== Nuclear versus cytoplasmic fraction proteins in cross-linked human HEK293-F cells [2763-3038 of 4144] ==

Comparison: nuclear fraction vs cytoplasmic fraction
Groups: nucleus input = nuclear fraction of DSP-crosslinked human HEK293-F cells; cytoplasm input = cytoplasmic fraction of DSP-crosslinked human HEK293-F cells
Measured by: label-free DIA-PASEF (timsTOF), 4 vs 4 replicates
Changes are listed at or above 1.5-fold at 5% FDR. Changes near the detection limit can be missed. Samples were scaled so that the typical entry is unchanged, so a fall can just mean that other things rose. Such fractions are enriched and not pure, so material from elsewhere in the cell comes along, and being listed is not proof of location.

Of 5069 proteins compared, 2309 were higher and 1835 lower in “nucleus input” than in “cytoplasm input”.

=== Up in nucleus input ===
Tyrosine-protein kinase Fyn (FYN): 3.7×; Prohibitin 1 (PHB1): 3.7×; Cytosolic endo-beta-N-acetylglucosaminidase (ENGASE): 3.7×; Alpha-actinin-4 (ACTN4): 3.7×; ADP-ribosylation factor-like protein 6-interacting protein 4 (ARL6IP4): 3.6×; tRNA (34-2'-O)-methyltransferase regulator WDR6 (WDR6): 3.6×; Pre-mRNA-splicing factor ATP-dependent RNA helicase PRP16 (DHX38): 3.6×; Zona occludens protein 1 (TJP1): 3.6×; DDB1- and CUL4-associated factor 5 (DCAF5): 3.6×; Nucleoplasmin-3 (NPM3): 3.6×; GRIP and coiled-coil domain-containing protein 1 (GCC1): 3.6×; U6 snRNA-associated Sm-like protein LSm7 (LSM7): 3.6×; Coronin-2A (CORO2A): 3.6×; Mitotic checkpoint protein BUB3 (BUB3): 3.6×; La-related protein 7 (LARP7): 3.6×; Exportin-6 (XPO6): 3.6×; RNA-binding protein 47 (RBM47): 3.6×; U6 snRNA-associated Sm-like protein LSm3 (LSM3): 3.6×; Alpha-1,6-mannosyl-glycoprotein 2-beta-N-acetylglucosaminyltransferase (MGAT2): 3.6×; SH3KBP1-binding protein 1 (SHKBP1): 3.6×; Kinetochore-associated protein NSL1 homolog (NSL1): 3.6×; Ribonuclease P protein subunit p29 (POP4): 3.6×; Citron Rho-interacting kinase (CIT): 3.5×; WD repeat-containing protein 70 (WDR70): 3.5×; Vesicle-trafficking protein SEC22a (SEC22A): 3.5×; mRNA-capping enzyme (RNGTT): 3.5×; Lysine-specific demethylase 3B (KDM3B): 3.5×; mRNA turnover protein 4 homolog (MRTO4): 3.5×; Probable ATP-dependent RNA helicase DHX34 (DHX34): 3.5×.
Replication factor C subunit 3 (RFC3): 3.5×; BTB/POZ domain-containing protein KCTD15 (KCTD15): 3.5×; Protein FRA10AC1 (FRA10AC1): 3.5×; Myocyte-specific enhancer factor 2D (MEF2D): 3.5×; LIM and calponin homology domains-containing protein 1 (LIMCH1): 3.5×; GPI ethanolamine phosphate transferase 2, catalytic subunit (PIGG): 3.5×; Serine/threonine-protein kinase ATR (ATR): 3.5×; Pre-mRNA-splicing factor ATP-dependent RNA helicase DHX16 (DHX16): 3.5×; A-kinase anchor protein 1, mitochondrial (AKAP1): 3.5×; Ashwin (C2orf49): 3.5×; Bifunctional polynucleotide phosphatase/kinase (PNKP): 3.5×; Cyclin-Y (CCNY): 3.5×; BMP-2-inducible protein kinase (BMP2K): 3.5×; DNA mismatch repair protein Mlh1 (MLH1): 3.5×; NADH dehydrogenase [ubiquinone] 1 beta subcomplex subunit 5, mitochondrial (NDUFB5): 3.5×; Transmembrane protein 126A (TMEM126A): 3.4×; Poly [ADP-ribose] polymerase 2 (PARP2): 3.4×; Refilin-B (RFLNB): 3.4×; Centrosomal protein of 131 kDa (CEP131): 3.4×; Catenin alpha-1 (CTNNA1): 3.4×; Disks large homolog 1 (DLG1): 3.4×; Serine-protein kinase ATM (ATM): 3.4×; Unconventional myosin-XVIIIa (MYO18A): 3.4×; DNA topoisomerase 3-alpha (TOP3A): 3.4×; Protein timeless homolog (TIMELESS): 3.4×; Cytochrome b-c1 complex subunit 2, mitochondrial (UQCRC2): 3.4×; Apoptosis inhibitor 5 (API5): 3.4×; Tropomodulin-3 (TMOD3): 3.4×; Guanine nucleotide-binding protein G(i) subunit alpha-2 (GNAI2): 3.4×.
Motile sperm domain-containing protein 1 (MOSPD1): 3.4×; OCIA domain-containing protein 1 (OCIAD1): 3.4×; DNA repair protein RAD50 (RAD50): 3.4×; Putative ATP-dependent DNA helicase DDX11-like protein 8 (DDX11L8): 3.4×; NADH dehydrogenase [ubiquinone] iron-sulfur protein 6, mitochondrial (NDUFS6): 3.4×; Histone-binding protein RBBP4 (RBBP4): 3.4×; Nucleolar protein 9 (NOP9): 3.4×; FIGNL1-interacting regulator of recombination and mitosis (FIRRM): 3.4×; Gamma-adducin (ADD3): 3.4×; 7SK snRNA methylphosphate capping enzyme (MEPCE): 3.4×; Importin subunit alpha (KPNA5): 3.3×; MAGUK p55 subfamily member 7 (MPP7): 3.3×; NADH dehydrogenase [ubiquinone] 1 alpha subcomplex subunit 9, mitochondrial (NDUFA9): 3.3×; TATA-box-binding protein (TBP): 3.3×; Myc-associated zinc finger protein (MAZ): 3.3×; SWI/SNF-related matrix-associated actin-dependent regulator of chromatin subfamily A-like protein 1 (SMARCAL1): 3.3×; Catenin delta 1 (CTNND1): 3.3×; Mothers against decapentaplegic homolog 4 (SMAD4): 3.3×; Formin-like protein 2 (FMNL2): 3.3×; Fanconi anemia core complex-associated protein 100 (FAAP100): 3.3×; Transcription initiation factor TFIID subunit 8 (TAF8): 3.3×; Prohibitin-2 (PHB2): 3.3×; Exosome complex component RRP42 (EXOSC7): 3.3×; Splicing factor 1 (SF1): 3.3×; Tricarboxylate transport protein, mitochondrial (SLC25A1): 3.3×; Tetratricopeptide repeat protein 7B (TTC7B): 3.2×; E3 ubiquitin-protein ligase SMURF2 (SMURF2): 3.2×; Rhomboid domain-containing protein 2 (RHBDD2): 3.2×; Ubiquitin carboxyl-terminal hydrolase 7 (USP7): 3.2×.
Phosphatidylinositol 3-kinase regulatory subunit beta (PIK3R2): 3.2×; Conserved oligomeric Golgi complex subunit 4 (COG4): 3.2×; Ribonuclease P protein subunit p14 (RPP14): 3.2×; Protein FRG1 (FRG1): 3.2×; Coiled-coil domain containing 8 (CCDC8): 3.2×; Cyclic AMP-dependent transcription factor ATF-2 (ATF2): 3.2×; N(6)-adenosine-methyltransferase catalytic subunit METTL3 (METTL3): 3.2×; Ubiquitin carboxyl-terminal hydrolase 34 (USP34): 3.2×; Small ribosomal subunit protein mS33 (MRPS33): 3.2×; General transcription and DNA repair factor IIH helicase subunit XPD (ERCC2): 3.2×; Small ribosomal subunit protein mS31 (MRPS31): 3.2×; Pre-mRNA-splicing factor 18 (PRPF18): 3.2×; Mitochondrial carnitine/acylcarnitine carrier protein (SLC25A20): 3.2×; Electrogenic aspartate/glutamate antiporter SLC25A13, mitochondrial (SLC25A13): 3.2×; Ubiquitin carboxyl-terminal hydrolase 1 (USP1): 3.2×; Syntaxin-5 (STX5): 3.2×; Histone acetyltransferase KAT8 (KAT8): 3.2×; Pericentriolar material 1 (PCM1): 3.2×; tRNA-splicing endonuclease subunit Sen34 (TSEN34): 3.1×; Casein kinase I isoform gamma-3 (CSNK1G3): 3.1×; DNA (cytosine-5)-methyltransferase 1 (DNMT1): 3.1×; Nuclear respiratory factor 1 (NRF1): 3.1×; Splicing factor C9orf78 (C9orf78): 3.1×; Protein XRP2 (RP2): 3.1×; MHC class II regulatory factor RFX1 (RFX1): 3.1×; Testis-specific Y-encoded-like protein 1 (TSPYL1): 3.1×; Protein 4.1 (EPB41): 3.1×; Spliceosome-associated protein CWC27 homolog (CWC27): 3.1×; DNA-directed RNA polymerases I and III subunit RPAC2 (POLR1D): 3.1×.
Calcium-transporting ATPase type 2C member 1 (ATP2C1): 3.1×; Voltage-dependent calcium channel subunit alpha-2/delta-1 (CACNA2D1): 3.1×; DNA-directed RNA polymerase I subunit RPA2 (POLR1B): 3.1×; Mitochondrial Rho GTPase 1 (RHOT1): 3.1×; Small ribosomal subunit protein mS39 (PTCD3): 3.1×; U6 snRNA-associated Sm-like protein LSm2 (LSM2): 3.1×; Pleckstrin homology-like domain family B member 2 (PHLDB2): 3.1×; Cytospin-B (SPECC1): 3.1×; ETS-related transcription factor Elf-1 (ELF1): 3.1×; Zinc finger protein 579 (ZNF579): 3.1×; Nucleophosmin (NPM1): 3×; Lysine-specific demethylase 4B (KDM4B): 3×; Protein lin-7 homolog C (LIN7C): 3×; Junctophilin-1 (JPH1): 3×; Mitochondrial fission factor (MFF): 3×; SWI/SNF-related matrix-associated actin-dependent regulator of chromatin subfamily A containing DEAD/H box 1 (SMARCAD1): 3×; Protein DEK (DEK): 3×; N-acylneuraminate cytidylyltransferase (CMAS): 3×; DNA-dependent protein kinase catalytic subunit (PRKDC): 3×; Serine/threonine-protein kinase MRCK alpha (CDC42BPA): 3×; Mesoderm induction early response protein 1 (MIER1): 3×; CD59 glycoprotein (CD59): 3×.

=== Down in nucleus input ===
Transmembrane protein 33 (TMEM33): 2.7×; Oxysterol-binding protein-related protein 9 (OSBPL9): 2.7×; Eukaryotic translation elongation factor 1 epsilon-1 (EEF1E1): 2.7×; Mitogen-activated protein kinase 3 (MAPK3): 2.7×; Aminoacyl tRNA synthase complex-interacting multifunctional protein 2 (AIMP2): 2.7×; Fatty acid CoA ligase Acsl3 (ACSL3): 2.7×; ADP-ribosylation factor 6 (ARF6): 2.7×; Rab GTPase-activating protein 1-like (RABGAP1L): 2.7×; NADPH--cytochrome P450 reductase (POR): 2.6×; Protein phosphatase 6 regulatory subunit 3 (PPP6R3): 2.6×; Heme oxygenase 2 (HMOX2): 2.6×; Kinetochore protein Spc25 (SPC25): 2.6×; Serine/threonine-protein phosphatase CPPED1 (CPPED1): 2.6×; Protein arginine methyltransferase NDUFAF7, mitochondrial (NDUFAF7): 2.6×; Stromal membrane-associated protein 1 (SMAP1): 2.6×; DCN1-like protein 1 (DCUN1D1): 2.6×; Thioredoxin domain-containing protein 15 (TXNDC15): 2.6×; Ras-related protein Rab-2A (RAB2A): 2.6×; Importin-7 (IPO7): 2.6×; Isoleucine--tRNA ligase, cytoplasmic (IARS1): 2.6×; Brefeldin A-inhibited guanine nucleotide-exchange protein 3 (ARFGEF3): 2.6×; Latexin (LXN): 2.6×; 3-oxoacyl-[acyl-carrier-protein] reductase (CBR4): 2.6×; CCHC-type zinc finger nucleic acid binding protein (CNBP): 2.6×; Eukaryotic translation initiation factor 4 gamma 3 (EIF4G3): 2.6×; Protein unc-119 homolog B (UNC119B): 2.6×; Deoxycytidine kinase (DCK): 2.6×.
Toll-interacting protein (TOLLIP): 2.6×; Pyruvate dehydrogenase E1 component subunit beta, mitochondrial (PDHB): 2.6×; Small ribosomal subunit protein uS3 (RPS3): 2.6×; Protein phosphatase inhibitor 2 (PPP1R2): 2.6×; AP-3 complex subunit delta-1 (AP3D1): 2.6×; Aldehyde dehydrogenase family 3 member A2 (ALDH3A2): 2.6×; AH receptor-interacting protein (AIP): 2.6×; Acyl-CoA-binding domain-containing protein 6 (ACBD6): 2.6×; 14-3-3 protein gamma (YWHAG): 2.6×; UV excision repair protein RAD23 homolog B (RAD23B): 2.6×; Cofilin-1 (CFL1): 2.6×; Acyl-CoA dehydrogenase family member 11 (ACAD11): 2.6×; STAM-binding protein (STAMBP): 2.6×; Eukaryotic translation initiation factor 4E type 2 (EIF4E2): 2.6×; Importin-9 (IPO9): 2.6×; Large ribosomal subunit protein uL10 (RPLP0): 2.6×; CCA tRNA nucleotidyltransferase 1, mitochondrial (TRNT1): 2.6×; Galectin-1 (LGALS1): 2.6×; Syntaxin-binding protein 1 (STXBP1): 2.6×; MOB kinase activator 1B (MOB1B): 2.6×; Cytoplasmic dynein 1 intermediate chain 2 (DYNC1I2): 2.6×; Retinol dehydrogenase 14 (RDH14): 2.6×; AP-1 complex subunit beta-1 (AP1B1): 2.6×; ADP-dependent glucokinase (ADPGK): 2.6×; Zinc finger CCHC domain-containing protein 3 (ZCCHC3): 2.6×; Nuclear receptor 2C2-associated protein (NR2C2AP): 2.5×; Ras suppressor protein 1 (RSU1): 2.5×.
Unconventional myosin-VI (MYO6): 2.5×; Aspartate--tRNA ligase, cytoplasmic (DARS1): 2.5×; Small ribosomal subunit protein uS5 (RPS2): 2.5×; Leucine-rich repeat-containing protein 59 (LRRC59): 2.5×; Ubiquitin-associated protein 2 (UBAP2): 2.5×; Malonyl-CoA-acyl carrier protein transacylase, mitochondrial (MCAT): 2.5×; Golgi-specific brefeldin A-resistance guanine nucleotide exchange factor 1 (GBF1): 2.5×; Integrin beta-1 (ITGB1): 2.5×; Ribosomal protein S6 kinase beta-1 (RPS6KB1): 2.5×; Protein phosphatase methylesterase 1 (PPME1): 2.5×; Sphingolipid delta(4)-desaturase DES1 (DEGS1): 2.5×; Prolyl 4-hydroxylase subunit alpha-1 (P4HA1): 2.5×; Large ribosomal subunit protein uL16 (RPL10): 2.5×; Adaptin ear-binding coat-associated protein 2 (NECAP2): 2.5×; Dual E2 ubiquitin-conjugating enzyme/E3 ubiquitin-protein ligase BIRC6 (BIRC6): 2.5×; Focal adhesion kinase 1 (PTK2): 2.5×; 2-(3-amino-3-carboxypropyl)histidine synthase subunit 1 (DPH1): 2.5×; AP-3 complex subunit mu-1 (AP3M1): 2.5×; Small ribosomal subunit protein uS8 (RPS15A): 2.5×; AP-1 complex subunit mu-1 (AP1M1): 2.5×; FAD synthase (FLAD1): 2.5×; Transitional endoplasmic reticulum ATPase (VCP): 2.5×; Stromal cell-derived factor 2-like protein 1 (SDF2L1): 2.5×; Syntaxin-7 (STX7): 2.5×; Cytoplasmic dynein 2 heavy chain 1 (DYNC2H1): 2.5×; Ubiquitin conjugation factor E4 A (UBE4A): 2.5×; Serine/threonine-protein phosphatase 2A catalytic subunit alpha isoform (PPP2CA): 2.5×.
Proteasome subunit alpha type-1 (PSMA1): 2.5×; Rab3 GTPase-activating protein catalytic subunit (RAB3GAP1): 2.5×; Transferrin receptor protein 1 (TFRC): 2.5×; Hypoxia-inducible factor 1-alpha inhibitor (HIF1AN): 2.5×; Procollagen-lysine,2-oxoglutarate 5-dioxygenase 2 (PLOD2): 2.5×; Golgi phosphoprotein 3 (GOLPH3): 2.5×; Serine/threonine-protein phosphatase 2A 65 kDa regulatory subunit A beta isoform (PPP2R1B): 2.5×; Small ribosomal subunit protein eS19 (RPS19): 2.5×; NADH dehydrogenase [ubiquinone] 1 alpha subcomplex assembly factor 2 (NDUFAF2): 2.5×; Protein kinase C and casein kinase substrate in neurons protein 2 (PACSIN2): 2.5×; Staphylococcal nuclease domain-containing protein 1 (SND1): 2.4×; Stress-70 protein, mitochondrial (HSPA9): 2.4×; V-type proton ATPase subunit C 1 (ATP6V1C1): 2.4×; Polyadenylate-binding protein 1 (PABPC1): 2.4×; V-type proton ATPase catalytic subunit A (ATP6V1A): 2.4×; Tetratricopeptide repeat protein 9C (TTC9C): 2.4×; TELO2-interacting protein 1 homolog (TTI1): 2.4×; WD repeat-containing protein 41 (WDR41): 2.4×; Small acidic protein (SMAP): 2.4×; Cytoplasmic polyadenylation element-binding protein 1 (H3BNC9): 2.4×; RAD50-interacting protein 1 (RINT1): 2.4×; 14-3-3 protein epsilon (YWHAE): 2.4×; Pseudouridylate synthase 1 homolog (PUS1): 2.4×; Single-stranded DNA-binding protein, mitochondrial (SSBP1): 2.4×; Platelet-activating factor acetylhydrolase IB subunit beta (PAFAH1B1): 2.4×; Bifunctional 3'-phosphoadenosine 5'-phosphosulfate synthase 2 (PAPSS2): 2.4×; ATP-dependent RNA helicase DDX19A (DDX19A): 2.4×.
Serine/threonine-protein kinase RIO1 (RIOK1): 2.4×; 2',3'-cyclic-nucleotide 3'-phosphodiesterase (CNP): 2.4×; EKC/KEOPS complex subunit TP53RK (TP53RK): 2.4×; tRNA (guanine-N(7)-)-methyltransferase non-catalytic subunit WDR4 (WDR4): 2.4×; Serine incorporator 1 (SERINC1): 2.4×; Pyruvate dehydrogenase E1 component subunit alpha, somatic form, mitochondrial (PDHA1): 2.4×; Protein deacetylase HDAC6 (HDAC6): 2.4×; Golgi to ER traffic protein 4 homolog (GET4): 2.4×; Small ribosomal subunit protein eS7 (RPS7): 2.4×; Transketolase (TKT): 2.4×; Small ribosomal subunit protein eS21 (RPS21): 2.4×; Importin-5 (IPO5): 2.4×; Plastin-3 (PLS3): 2.4×; Protein HGH1 homolog (HGH1): 2.4×; Ras-related protein Rab-13 (RAB13): 2.4×; Cytoplasmic dynein 1 light intermediate chain 2 (DYNC1LI2): 2.4×; Large ribosomal subunit protein uL6 (RPL9): 2.4×; Ubiquitin carboxyl-terminal hydrolase 8 (USP8): 2.4×; UPF0489 protein C5orf22 (C5orf22): 2.4×; Programmed cell death protein 5 (PDCD5): 2.4×; Vacuolar protein sorting-associated protein VTA1 homolog (VTA1): 2.4×; Ubiquitin-associated protein 2-like (UBAP2L): 2.4×; Peptidyl-prolyl cis-trans isomerase A (PPIA): 2.4×; Peptidyl-prolyl cis-trans isomerase NIMA-interacting 4 (PIN4): 2.4×; Annexin A2 (ANXA2): 2.4×; CDK5 regulatory subunit-associated protein 3 (CDK5RAP3): 2.4×; Sorting nexin-17 (SNX17): 2.4×.
Proteasome subunit alpha type-5 (PSMA5): 2.4×; Bifunctional arginine demethylase and lysyl-hydroxylase JMJD6 (JMJD6): 2.3×; Phosphatidylglycerophosphatase and protein-tyrosine phosphatase 1 (PTPMT1): 2.3×.